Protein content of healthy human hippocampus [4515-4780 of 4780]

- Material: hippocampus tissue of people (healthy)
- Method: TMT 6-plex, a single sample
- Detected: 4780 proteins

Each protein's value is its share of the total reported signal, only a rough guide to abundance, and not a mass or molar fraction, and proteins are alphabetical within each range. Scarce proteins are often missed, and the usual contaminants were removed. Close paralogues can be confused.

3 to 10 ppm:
Acetoacetyl-CoA synthetase (AACS) [Q86V21]; Alpha/beta hydrolase domain-containing protein 17B (ABHD17B) [Q5VST6]; ADP-ribosylation factor-like protein 1 (ARL1) [P40616]; CD2 antigen cytoplasmic tail-binding protein 2 (CD2BP2) [O95400]; Cadherin-4 (CDH4) [P55283]; Putative lipid scramblase CLPTM1 (CLPTM1) [O96005]; Calsyntenin-3 (CLSTN3) [Q9BQT9]; Protein canopy homolog 4 (CNPY4) [Q8N129]; Conserved oligomeric Golgi complex subunit 1 (COG1) [Q8WTW3]; ATP-dependent RNA helicase DDX39A (DDX39A) [O00148]; Probable RNA-binding protein EIF1AD (EIF1AD) [Q8N9N8]; Ephrin type-A receptor 7 (EPHA7) [Q15375]; Exonuclease 3'-5' domain-containing protein 2 (EXD2) [Q9NVH0]; Protein FAM3C (FAM3C) [Q92520]; Protein FAM91A1 (FAM91A1) [Q658Y4]; Polyphosphoinositide phosphatase (FIG4) [Q92562]; Formin-binding protein 1-like (FNBP1L) [Q5T0N5]; Focadhesin (FOCAD) [Q5VW36]; Gamma-aminobutyric acid receptor subunit alpha-5 (GABRA5) [P31644].
2-amino-3-ketobutyrate coenzyme A ligase, mitochondrial (GCAT) [O75600]; Glycine dehydrogenase (decarboxylating), mitochondrial (GLDC) [P23378]; Heat shock 70 kDa protein 14 (HSPA14) [Q0VDF9]; Junctional cadherin 5-associated protein (JCAD) [Q9P266]; Leucine-rich repeat transmembrane neuronal protein 1 (LRRTM1) [Q86UE6]; Hepatocyte growth factor receptor (MET) [P08581]; Nucleoporin Nup43 (NUP43) [Q8NFH3]; Nuclear pore complex protein Nup50 (NUP50) [Q9UKX7]; Oxidoreductase-like domain-containing protein 1 (OXLD1) [Q5BKU9]; Phosphorylase b kinase gamma catalytic chain, skeletal muscle/heart isoform (PHKG1) [Q16816]; Phosphorylase b kinase gamma catalytic chain, liver/testis isoform (PHKG2) [P15735]; Tyrosine-protein phosphatase non-receptor type 13 (PTPN13) [Q12923]; Periodic tryptophan protein 1 homolog (PWP1) [Q13610]; R3H and coiled-coil domain-containing protein 1 (R3HCC1) [Q9Y3T6]; Ras-specific guanine nucleotide-releasing factor RalGPS1 (RALGPS1) [Q5JS13]; Histone-binding protein RBBP7 (RBBP7) [Q16576]; Ribonucleoside-diphosphate reductase large subunit (RRM1) [P23921]; Protein transport protein Sec24D (SEC24D) [O94855]; Sedoheptulokinase (SHPK) [Q9UHJ6].
Mitochondrial thiamine pyrophosphate carrier (SLC25A19) [Q9HC21]; Long-chain fatty acid transport protein 2 (SLC27A2) [O14975]; Signal peptidase complex subunit 3 (SPCS3) [P61009]; Cohesin subunit SA-2 (STAG2) [Q8N3U4]; Tumor necrosis factor receptor superfamily member 21 (TNFRSF21) [O75509]; TRAF-type zinc finger domain-containing protein 1 (TRAFD1) [O14545]; Exportin-4 (XPO4) [Q9C0E2].

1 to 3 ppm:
Adenylate cyclase type 8 (ADCY8) [P40145]; Adenylosuccinate synthetase isozyme 1 (ADSS1) [Q8N142]; ATPase family gene 2 protein homolog A (AFG2A) [Q8NB90]; A-kinase anchor protein 9 (AKAP9) [Q99996]; Ankyrin repeat domain-containing protein 17 (ANKRD17) [O75179]; AP-5 complex subunit zeta-1 (AP5Z1) [O43299]; ADP-ribosylation factor-like protein 6 (ARL6) [Q9H0F7]; Armadillo repeat-containing X-linked protein 1 (ARMCX1) [Q9P291]; Sarcoplasmic/endoplasmic reticulum calcium ATPase 1 (ATP2A1) [O14983]; BBSome complex member BBS2 (BBS2) [Q9BXC9]; Bridging integrator 2 (BIN2) [Q9UBW5]; Complement C1q subcomponent subunit C (C1QC) [P02747]; Carbonic anhydrase 5B, mitochondrial (CA5B) [Q9Y2D0]; Calcium/calmodulin-dependent protein kinase II inhibitor 1 (CAMK2N1) [Q7Z7J9]; Guided entry of tail-anchored proteins factor CAMLG (CAMLG) [P49069]; Caspase-1 (CASP1) [P29466]; Coiled-coil domain-containing protein 50 (CCDC50) [Q8IVM0].
Coiled-coil domain-containing protein 85C (CCDC85C) [A6NKD9]; CUGBP Elav-like family member 5 (CELF5) [Q8N6W0]; Cell surface hyaluronidase CEMIP2 (CEMIP2) [Q9UHN6]; Chromodomain-helicase-DNA-binding protein 5 (CHD5) [Q8TDI0]; Calcium and integrin-binding protein 1 (CIB1) [Q99828]; H(+)/Cl(-) exchange transporter 6 (CLCN6) [P51797]; Metal transporter CNNM1 (CNNM1) [Q9NRU3]; Contactin-4 (CNTN4) [Q8IWV2]; Contactin-associated protein-like 4 (CNTNAP4) [Q9C0A0]; Cordon-bleu protein-like 1 (COBLL1) [Q53SF7]; Conserved oligomeric Golgi complex subunit 3 (COG3) [Q96JB2]; Collagen alpha-1(III) chain (COL3A1) [P02461]; Cleavage stimulation factor subunit 2 tau variant (CSTF2T) [Q9H0L4]; Spliceosome-associated protein CWC27 homolog (CWC27) [Q6UX04]; Death-associated protein 1 (DAP) [P51397]; Neuronal migration protein doublecortin (DCX) [O43602]; ATP-dependent RNA helicase DDX19B (DDX19B) [Q9UMR2].
ATP-dependent RNA helicase DDX3Y (DDX3Y) [O15523]; DENN domain-containing protein 11 (DENND11) [A4D1U4]; DEP domain-containing mTOR-interacting protein (DEPTOR) [Q8TB45]; DnaJ homolog subfamily B member 5 (DNAJB5) [O75953]; Protein DPCD (DPCD) [Q9BVM2]; Dihydropyrimidinase (DPYS) [Q14117]; Dystrobrevin beta (DTNB) [O60941]; Eukaryotic translation initiation factor 3 subunit D (EIF3D) [O15371]; Eukaryotic translation initiation factor 4E-binding protein 2 (EIF4EBP2) [Q13542]; Band 4.1-like protein 5 (EPB41L5) [Q9HCM4]; Protein FAM219A (FAM219A) [Q8IW50]; Protein FAM234B (FAM234B) [A2RU67]; Leucine repeat adapter protein 25 (FAM89B) [Q8N5H3]; Fibroblast growth factor receptor 1 (FGFR1) [P11362]; FGGY carbohydrate kinase domain-containing protein (FGGY) [Q96C11]; FHF complex subunit HOOK interacting protein 2A (FHIP2A) [Q5W0V3]; FLYWCH family member 2 (FLYWCH2) [Q96CP2].
Glutamate carboxypeptidase 2 (FOLH1) [Q04609]; Glutamyl-tRNA(Gln) amidotransferase subunit B, mitochondrial (GATB) [O75879]; ADP-ribosylation factor-binding protein GGA2 (GGA2) [Q9UJY4]; Gamma-glutamylaminecyclotransferase (GGACT) [Q9BVM4]; Beta-galactosidase (GLB1) [P16278]; Guanine nucleotide-binding protein G(olf) subunit alpha (GNAL) [P38405]; Glucosamine 6-phosphate N-acetyltransferase (GNPNAT1) [Q96EK6]; Glutathione S-transferase A4 (GSTA4) [O15217]; E3 ubiquitin-protein ligase HERC2 (HERC2) [O95714]; Protein HGH1 homolog (HGH1) [Q9BTY7]; Hedgehog-interacting protein (HHIP) [Q96QV1]; Putative heat shock protein HSP 90-beta 4 (HSP90AB4P) [Q58FF6]; Gamma-interferon-inducible protein 16 (IFI16) [Q16666]; Intraflagellar transport protein 140 homolog (IFT140) [Q96RY7]; Phosphatidylinositol 3,4,5-trisphosphate 5-phosphatase 1 (INPP5D) [Q92835]; Interferon regulatory factor 9 (IRF9) [Q00978]; Immunoglobulin superfamily containing leucine-rich repeat protein 2 (ISLR2) [Q6UXK2].
Inter-alpha-trypsin inhibitor heavy chain H5 (ITIH5) [Q86UX2]; Junctophilin-4 (JPH4) [Q96JJ6]; Junction plakoglobin (JUP) [P14923]; Potassium voltage-gated channel subfamily A member 6 (KCNA6) [P17658]; KH domain-containing, RNA-binding, signal transduction-associated protein 2 (KHDRBS2) [Q5VWX1]; Importin subunit alpha-1 (KPNA2) [P52292]; Laminin subunit alpha-4 (LAMA4) [Q16363]; Protein LBH (LBH) [Q53QV2]; Lysocardiolipin acyltransferase 1 (LCLAT1) [Q6UWP7]; DNA ligase 3 (LIG3) [P49916]; Leucine-rich repeat and immunoglobulin-like domain-containing nogo receptor-interacting protein 2 (LINGO2) [Q7L985]; Lysophospholipid acyltransferase LPCAT4 (LPCAT4) [Q643R3]; Leucine-rich repeat and fibronectin type-III domain-containing protein 5 (LRFN5) [Q96NI6]; Low-density lipoprotein receptor-related protein 4 (LRP4) [O75096]; Leucine-rich repeat-containing protein 4 (LRRC4) [Q9HBW1]; Leucine-rich repeat-containing protein 4C (LRRC4C) [Q9HCJ2]; Leucine zipper putative tumor suppressor 1 (LZTS1) [Q9Y250].
Melanoma-associated antigen D1 (MAGED1) [Q9Y5V3]; Protein mago nashi homolog 2 (MAGOHB) [Q96A72]; Mitogen-activated protein kinase kinase kinase kinase 3 (MAP4K3) [Q8IVH8]; Melanoma inhibitory activity protein 2 (MIA2) [Q96PC5]; Multimerin-2 (MMRN2) [Q9H8L6]; MAGUK p55 subfamily member 3 (MPP3) [Q13368]; Large ribosomal subunit protein mL40 (MRPL40) [Q9NQ50]; Phosphatidylinositol-3,5-bisphosphate 3-phosphatase MTMR14 (MTMR14) [Q8NCE2]; Methionine synthase (MTR) [Q99707]; Protein MTSS 1 (MTSS1) [O43312]; Microtubule-associated tumor suppressor candidate 2 (MTUS2) [Q5JR59]; Multivesicular body subunit 12B (MVB12B) [Q9H7P6]; Unconventional myosin-IXb (MYO9B) [Q13459]; NADH dehydrogenase (ubiquinone) complex I, assembly factor 6 (NDUFAF6) [Q330K2]; Negative elongation factor C/D (NELFCD) [Q8IXH7]; Nuclear factor 1 X-type (NFIX) [Q14938]; Nuclear receptor-interacting protein 3 (NRIP3) [Q9NQ35].
NEDD8 ultimate buster 1 (NUB1) [Q9Y5A7]; Nuclear pore complex protein Nup133 (NUP133) [Q8WUM0]; Nuclear pore complex protein Nup205 (NUP205) [Q92621]; Nuclear pore complex protein Nup98-Nup96 (NUP98) [P52948]; Oxysterol-binding protein-related protein 9 (OSBPL9) [Q96SU4]; Deubiquitinase OTUD6B (OTUD6B) [Q8N6M0]; Prolyl 4-hydroxylase subunit alpha-1 (P4HA1) [P13674]; Serine/threonine-protein kinase PAK 4 (PAK4) [O96013]; Palmdelphin (PALMD) [Q9NP74]; Pantothenate kinase 1 (PANK1) [Q8TE04]; PRKC apoptosis WT1 regulator protein (PAWR) [Q96IZ0]; Poly(rC)-binding protein 3 (PCBP3) [P57721]; Neuroendocrine convertase 1 (PCSK1) [P29120]; Sister chromatid cohesion protein PDS5 homolog B (PDS5B) [Q9NTI5]; Phosphatase and actin regulator 2 (PHACTR2) [O75167]; E3 ubiquitin-protein ligase Praja-1 (PJA1) [Q8NG27]; Serine/threonine-protein kinase N1 (PKN1) [Q16512].
Plexin-B3 (PLXNB3) [Q9ULL4]; Peptidyl-prolyl cis-trans isomerase E (PPIE) [Q9UNP9]; Protein phosphatase 1 regulatory subunit 12B (PPP1R12B) [O60237]; Apoptosis-stimulating of p53 protein 1 (PPP1R13B) [Q96KQ4]; Serine/threonine-protein phosphatase 4 regulatory subunit 3A (PPP4R3A) [Q6IN85]; Pre-mRNA-processing factor 6 (PRPF6) [O94906]; Purine-rich element-binding protein gamma (PURG) [Q9UJV8]; Sulfhydryl oxidase 1 (QSOX1) [O00391]; Double-strand-break repair protein rad21 homolog (RAD21) [O60216]; Ankycorbin (RAI14) [Q9P0K7]; Splicing factor 45 (RBM17) [Q96I25]; ATP-dependent DNA helicase Q1 (RECQL) [P46063]; Regulator of cell cycle RGCC (RGCC) [Q9H4X1]; Antiviral innate immune response receptor RIG-I (RIGI) [O95786]; Regulating synaptic membrane exocytosis protein 2 (RIMS2) [Q9UQ26]; RAD50-interacting protein 1 (RINT1) [Q6NUQ1]; E3 ubiquitin-protein ligase RNF31 (RNF31) [Q96EP0].
Sec1 family domain-containing protein 2 (SCFD2) [Q8WU76]; Nucleoporin SEH1 (SEH1L) [Q96EE3]; Serpin B8 (SERPINB8) [P50452]; SH3 domain-containing protein 19 (SH3D19) [Q5HYK7]; Solute carrier family 12 member 6 (SLC12A6) [Q9UHW9]; Mitochondrial glutamate carrier 2 (SLC25A18) [Q9H1K4]; Sodium- and chloride-dependent glycine transporter 2 (SLC6A5) [Q9Y345]; Slit homolog 1 protein (SLIT1) [O75093]; SLIT and NTRK-like protein 4 (SLITRK4) [Q8IW52]; SLIT and NTRK-like protein 5 (SLITRK5) [O94991]; Synphilin-1 (SNCAIP) [Q9Y6H5]; SNF-related serine/threonine-protein kinase (SNRK) [Q9NRH2]; Sorting nexin-21 (SNX21) [Q969T3]; Protein sprouty homolog 2 (SPRY2) [O43597]; Signal transducer and activator of transcription 2 (STAT2) [P52630]; Syntaxin-5 (STX5) [Q13190]; Symplekin (SYMPK) [Q92797].
Synaptojanin-2 (SYNJ2) [O15056]; Synaptotagmin-5 (SYT5) [O00445]; Transforming acidic coiled-coil-containing protein 2 (TACC2) [O95359]; TBC1 domain family member 22B (TBC1D22B) [Q9NU19]; TBC1 domain family member 23 (TBC1D23) [Q9NUY8]; TBC1 domain family member 7 (TBC1D7) [Q9P0N9]; Treacle protein (TCOF1) [Q13428]; Testis development-related protein (TDRP) [Q86YL5]; Testis-expressed protein 264 (TEX264) [Q9Y6I9]; Trans-Golgi network integral membrane protein 2 (TGOLN2) [O43493]; tRNA (guanine(6)-N(2))-methyltransferase THUMP3 (THUMPD3) [Q9BV44]; Thymidine kinase 2, mitochondrial (TK2) [O00142]; Transmembrane protein 106B (TMEM106B) [Q9NUM4]; Transmembrane protein 43 (TMEM43) [Q9BTV4]; Transmembrane protein 94 (TMEM94) [Q12767]; DNA topoisomerase 1 (TOP1) [P11387]; Thyroid receptor-interacting protein 11 (TRIP11) [Q15643].
E3 ubiquitin-protein ligase TRIP12 (TRIP12) [Q14669]; Tubulin--tyrosine ligase (TTL) [Q8NG68]; Tubulin beta 8B (TUBB8B) [A6NNZ2]; Gamma-tubulin complex component 3 (TUBGCP3) [Q96CW5]; tRNA wybutosine-synthesizing protein 5 (TYW5) [A2RUC4]; UDP-N-acetylhexosamine pyrophosphorylase-like protein 1 (UAP1L1) [Q3KQV9]; Upstream-binding protein 1 (UBP1) [Q9NZI7]; UBX domain-containing protein 2B (UBXN2B) [Q14CS0]; Protein unc-119 homolog B (UNC119B) [A6NIH7]; Vesicle-associated membrane protein 5 (VAMP5) [O95183]; Vasodilator-stimulated phosphoprotein (VASP) [P50552]; Vacuolar ATPase assembly protein VMA22 (VMA22) [Q96NT0]; WASH complex subunit 2A (WASHC2A) [Q641Q2]; WD and tetratricopeptide repeats protein 1 (WDTC1) [Q8N5D0]; Protein KIBRA (WWC1) [Q8IX03]; Transcriptional coactivator YAP1 (YAP1) [P46937]; Zinc finger protein 638 (ZNF638) [Q14966].

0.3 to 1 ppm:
Rho GTPase-activating protein 17 (ARHGAP17) [Q68EM7]; Acid-sensing ion channel 2 (ASIC2) [Q16515]; Protein C10 (C12orf57) [Q99622]; Metal transporter CNNM3 (CNNM3) [Q8NE01]; Macrophage colony-stimulating factor 1 receptor (CSF1R) [P07333]; Netrin receptor DCC (DCC) [P43146]; Dehydrogenase/reductase SDR family member 7B (DHRS7B) [Q6IAN0]; Distal membrane-arm assembly complex protein 2 (DMAC2) [Q9NW81]; Segment polarity protein dishevelled homolog DVL-3 (DVL3) [Q92997]; Receptor tyrosine-protein kinase erbB-4 (ERBB4) [Q15303]; HCLS1-associated protein X-1 (HAX1) [O00165]; Hexokinase-2 (HK2) [P52789].
Leucine-rich repeat and fibronectin type III domain-containing protein 1 (LRFN1) [Q9P244]; Volume-regulated anion channel subunit LRRC8B (LRRC8B) [Q6P9F7]; Nucleotidyltransferase MB21D2 (MB21D2) [Q8IYB1]; Mediator of RNA polymerase II transcription subunit 15 (MED15) [Q96RN5]; E3 ubiquitin-protein ligase MIB2 (MIB2) [Q96AX9]; Nck-associated protein 1-like (NCKAP1L) [P55160]; Protocadherin-8 (PCDH8) [O95206]; 6-phosphofructo-2-kinase/fructose-2,6-bisphosphatase 4 (PFKFB4) [Q16877]; Phosphatidylinositol 4-phosphate 5-kinase-like protein 1 (PIP5KL1) [Q5T9C9]; 1-phosphatidylinositol 4,5-bisphosphate phosphodiesterase beta-3 (PLCB3) [Q01970]; Probable thioesterase PNKD (PNKD) [Q8N490]; POTE ankyrin domain family member F (POTEF) [A5A3E0].
Mitochondrial Rho GTPase 2 (RHOT2) [Q8IXI1]; L-serine dehydratase/L-threonine deaminase (SDS) [P20132]; N-sulphoglucosamine sulphohydrolase (SGSH) [P51688]; Sodium bicarbonate cotransporter 3 (SLC4A7) [Q9Y6M7]; SWI/SNF-related matrix-associated actin-dependent regulator of chromatin subfamily A member 4 (SMARCA4) [P51532]; Tachykinin-3 (TAC3) [Q9UHF0]; Protein TANC1 (TANC1) [Q9C0D5].

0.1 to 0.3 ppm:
Rho guanine nucleotide exchange factor 1 (ARHGEF1) [Q92888]; Nuclear pore complex protein Nup155 (NUP155) [O75694]; DNA-directed RNA polymerases I and III subunit RPAC1 (POLR1C) [O15160].